Title: Zfp259 – Zinc finger protein ZPR1, Mus musculus [Q3TIH8]

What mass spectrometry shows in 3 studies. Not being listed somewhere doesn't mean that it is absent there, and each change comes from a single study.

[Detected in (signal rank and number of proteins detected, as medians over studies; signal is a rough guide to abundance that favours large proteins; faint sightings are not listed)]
ML-1 cells — no. 660 of 7000 (1 study)
Hepa 1-6 cells — no. 3100 of 4500 (1 study)
bone marrow-derived macrophages — no. 3600 of 6100 (1 study)